Homo sapiens IGHV5-51, Immunoglobulin heavy variable 5-51

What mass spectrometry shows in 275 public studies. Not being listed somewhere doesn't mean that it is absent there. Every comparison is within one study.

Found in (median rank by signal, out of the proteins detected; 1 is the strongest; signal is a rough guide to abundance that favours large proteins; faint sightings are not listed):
  blood plasma (Homo sapiens with Severe acute respiratory syndrome coronavirus 2) | #49 of 290 (1 study)
  amniotic fluid | #120 of 1700 (2 studies, 82 to 160)
  tear fluid | #150 of 2400 (7 studies, 60 to 940)
  surgical drain fluid | #140 of 1700 (1 study)
  thrombus | #190 of 2300 (1 study)
  drain fluid | #170 of 1500 (1 study)
  follicular fluid | #110 of 590 (2 studies, 100 to 120)
  vertebral bone marrow | #140 of 760 (1 study)
  wound fluid | #140 of 750 (1 study)
  synovial fluid | #98 of 310 (3 studies, 85 to 140)
  blood serum | #100 of 330 (28 studies, middle half 87 to 130)
  blood plasma | #110 of 320 (64 studies, middle half 90 to 130)
  feces | #150 of 610 (1 study)
  gingival crevicular fluid (Homo sapiens with microbial community) | #310 of 2500 (1 study)
  saliva (microbial community with Homo sapiens) | #210 of 1100 (1 study)
  bronchoalveolar lavage fluid | #280 of 1800 (5 studies, 210 to 860)
  outer annulus fibrosus | #260 of 1500 (1 study)
  cerebrospinal fluid | #210 of 820 (18 studies, middle half 160 to 280)
  saliva | #200 of 750 (8 studies, middle half 140 to 250)
  cerebrospinal fluid (Homo sapiens with Streptococcus pneumoniae) | #95 of 160 (1 study)
  vitreous humor | #190 of 600 (2 studies, 91 to 280)
  myocardium | #600 of 6000 (1 study)
  cord blood plasma | #100 of 150 (1 study)
  aqueous humor | #220 of 700 (5 studies, 180 to 380)
  blood | #230 of 760 (2 studies, 160 to 300)
  bone marrow plasma cells | #500 of 2800 (1 study)
  exhaled breath condensate | #160 of 270 (1 study)
  sputum | #220 of 530 (3 studies, 140 to 630)
  bile | #430 of 2000 (2 studies, 320 to 540)
  ovary | #460 of 2300 (1 study)
  bronchoalveolar lavage fluid (Homo sapiens with Severe acute respiratory syndrome coronavirus 2) | #270 of 720 (1 study)
  femoral artery | #620 of 3600 (1 study)
  exhaled breath condensate (Homo sapiens with Mycobacterium tuberculosis) | #160 of 240 (1 study)
  metastatic pancreatic ductal adenocarcinoma tumor | #880 of 7000 (1 study)
  mitral valve | #590 of 3000 (1 study)
  stool | #210 of 370 (1 study)
  trigeminal ganglion | #530 of 2300 (1 study)
  sonicate fluid | #490 of 1900 (2 studies, 270 to 710)
  aortic valve | #720 of 3800 (1 study)
  carotid artery | #560 of 2200 (1 study)
  carotid atherosclerotic plaque | #820 of 4400 (1 study)
  urine | #350 of 780 (6 studies, 140 to 580)
  meninges | #740 of 3100 (1 study)
  thoracic aorta | #1100 of 6800 (1 study)
  skull | #980 of 4200 (2 studies, 380 to 1600)
  lymph node | #720 of 2000 (1 study)
  breast | #860 of 2600 (5 studies, 440 to 3800)
  nucleus pulposus | #500 of 830 (1 study)
  lymph node perfusate | #760 of 1500 (1 study)
  colon | #1400 of 4400 (3 studies, 340 to 1800)
  lung | #2100 of 9800 (2 studies, 1300 to 2900)
  liver metastasis | #1800 of 7000 (1 study)
  feces (microbial community with Homo sapiens) | #920 of 1600 (1 study)
  pancreatic tumor | #2100 of 7600 (3 studies, 1700 to 2400)
  thyroid | #1000 of 1900 (1 study)
  ocular surface | #1000 of 1600 (1 study)
  anterior lens capsule | #2000 of 5500 (1 study)
  tonsil | #1900 of 5000 (1 study)
  tumor interstitial fluid | #1300 of 2200 (1 study)
  heart | #1800 of 4200 (1 study)
  intermediate monocytes | #1800 of 4100 (1 study)
  skeletal muscle | #1700 of 3700 (4 studies, 1000 to 2600)
  medulloblastoma tumor | #2600 of 8300 (1 study)
  skin | #1700 of 3400 (7 studies, 410 to 2500)
  lung tumor | #2300 of 5700 (4 studies, 2000 to 3200)
  ovarian carcinoma | #2000 of 4400 (1 study)
  colon goblet cells | #2600 of 6800 (1 study)
  left ventricle | #2500 of 6200 (3 studies, 2500 to 2700)
  pelvis | #2400 of 5400 (1 study)
  vertebra | #2500 of 5700 (1 study)
  medulloblastoma | #2900 of 7700 (2 studies, 2500 to 3200)
  head and neck squamous cell carcinoma tumor | #3200 of 9200 (1 study)
  adrenal gland | #2900 of 6900 (2 studies, 1800 to 4000)
  nasal mucosa | #2200 of 4000 (1 study)
  colon mucosa | #2400 of 4600 (2 studies, 1800 to 2900)
  fibroblastic foci | #1900 of 2700 (1 study)
  ovarian tumor | #3200 of 7300 (3 studies, 2400 to 4000)
  soleus muscle | #2600 of 4700 (2 studies, 2000 to 3100)
  liver | #2800 of 5400 (4 studies, 2100 to 3200)
  colorectal tumor | #3000 of 6100 (3 studies, 2700 to 3200)
  pleura | #2900 of 5500 (1 study)
  right atrium | #2900 of 5200 (1 study)
  brain | #3200 of 6300 (1 study)
  skull bone marrow | #2700 of 4300 (1 study)
  substantia nigra | #3000 of 5200 (1 study)
  pancreatic stroma | #3500 of 5300 (1 study)
  melanoma | #4000 of 6100 (2 studies, 3300 to 4800)
  esophagus | #4000 of 6000 (1 study)
  colorectal adenoma | #4200 of 6300 (2 studies, 3500 to 5000)

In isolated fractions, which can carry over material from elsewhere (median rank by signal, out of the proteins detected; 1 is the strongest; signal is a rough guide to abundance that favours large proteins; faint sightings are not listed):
  blood plasma, extracellular vesicles | #110 of 740 (9 studies, middle half 66 to 160)
  ascites, soluble fraction | #77 of 380 (1 study)
  blood plasma, perchloric acid-soluble fraction | #110 of 660 (1 study)
  bone marrow, extracellular vesicles | #160 of 950 (1 study)
  cerebrospinal fluid, bead-enriched fraction | #150 of 880 (1 study)
  blood plasma, depleted of abundant proteins | #210 of 1600 (6 studies, 120 to 950)
  ascites, extracellular vesicles | #200 of 1500 (1 study)
  urine, extracellular vesicles | #300 of 2800 (2 studies, 170 to 430)
  kidney machine perfusate, depleted of abundant proteins | #150 of 600 (1 study)
  saliva, extracellular vesicles | #200 of 660 (1 study)

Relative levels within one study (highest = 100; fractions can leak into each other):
  fractions of blood plasma: extracellular vesicles 100, whole 21, depleted of abundant proteins 1

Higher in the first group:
  aortic valve tissue from human patients | severe calcific aortic stenosis vs non-stenotic controls | 1.9× (n=9)
  serum from mothers in a mother-infant cohort | 3 months postpartum vs third trimester of pregnancy | 1.6× (n=22)
  serum from infants in a mother-infant cohort | 12 months of age vs 3 months of age | 1.7× (n=22)
  blood serum from people | active pulmonary tuberculosis vs healthy controls | 1.7× (n=10)
  cerebrospinal fluid from human patients | subarachnoid hemorrhage vs control | 2.6× (n=4)
  colon mucosa from surgical resections of humans | inflamed Crohn's disease vs non-IBD control | 2.2× (n=8)
  left ventricular myocardium of adult women | non-peripartum cardiomyopathy vs healthy donors | 2.2× (n=4)
  tears collected with Schirmer strips from adults 3 months after refractive surgery (LASIK or PRK) | persistent eye pain vs no pain 3 months after refractive surgery | 1.6× (n=16)
  urine of human adults | Crohn's disease vs healthy controls | 1.5× (n=50)
  tissue-engineered human veins | reconditioning with whole blood vs decellularized | 7.2× (n=15)

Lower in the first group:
  adrenal gland tissue from children | adrenocortical tumour vs normal adrenal tissue | 1.9× (n=32)
  amniotic fluid supernatant from human fetal pregnancies | myelomeningocele vs healthy fetuses | 1.6× (n=18)
  large extracellular vesicles isolated from blood plasma of healthy adults | 7 days storage vs immediate processing, citrate tube | quantified only in Citrate 0 d (n=3)
  surgically resected breast tissue from patients with triple-negative breast cancer | triple-negative breast tumor vs matched adjacent non-tumor tissue | 4× (n=9)
  colon tissue from colorectal cancer patients | colorectal cancer tumor vs adjacent normal tissue | 1.5× (n=45)
  colorectal adenocarcinoma tissue of colorectal cancer patients vs colonic mucosa of colorectal cancer patients | colorectal adenocarcinoma vs matched benign colonic mucosa | 2.7× (n=15)
  WHO grade I meningioma tumour tissue from patients | formalin-fixed paraffin-embedded vs fresh frozen preservation | 3× (n=8)
  postoperative abdominal drain fluid from patients after pancreatic surgery | postoperative leakage vs no leakage, day 3 after surgery | 2.1× (n=14)

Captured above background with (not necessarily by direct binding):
  pooled human plasma affinity-enriched on Strep-Tactin resin with a tagged bait | streptolysin O pull-down vs GFP pull-down, 50% plasma | quantified only in SLO 50% (n=3, technical repeats)
  streptavidin-bead pull-downs from pooled human blood plasma | OxPAPC liposome pull-down vs PAPC liposome pull-down, urea eluate | 4.7× (n=3)
  streptavidin-bead pull-downs from pooled human blood plasma | OxPAPC liposome pull-down vs PAPC liposome pull-down, CHAPS eluate | 2.3× (n=3)
  Strep-Tactin pull-downs from pooled human blood plasma | streptolysin O pull-down vs GFP alone, undiluted plasma | 7.9× (n=3, technical repeats)
  Strep-Tactin pull-downs from pooled human blood plasma | C5a peptidase pull-down vs GFP alone, undiluted plasma | 12× (n=3, technical repeats)
  Strep-Tactin pull-downs from pooled human blood plasma | streptolysin O pull-down vs GFP alone, plasma diluted to 50% | 6.1× (n=3, technical repeats)
  Strep-Tactin pull-downs from pooled human blood plasma | C5a peptidase pull-down vs GFP alone, plasma diluted to 50% | 9.7× (n=3, technical repeats)

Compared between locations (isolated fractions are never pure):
  guanidine-HCl extracts of thoracic aortic aneurysm tissue from patients | heparin cation exchange peak vs protein extract | 3.9× higher (n=4)
  Homo sapiens ascites | EV-rich SEC fraction vs bulk protein SEC fraction | 4.6× lower (n=12)
  Homo sapiens blood plasma | extracellular vesicles vs neat plasma | 5.8× higher (n=2, technical repeats)
  archival FFPE triple-negative breast cancer tissue, laser-microdissected cellular neighborhoods | immune-enriched vs tumor-enriched cellular neighborhood | 5.5× higher (n=4)
  Homo sapiens | stroma vs tumor epithelium | 3.9× higher (n=15)
  Homo sapiens | skull vs pelvis | 1.7× higher (n=15)
  Homo sapiens | skull vs vertebra | 1.6× higher (n=15)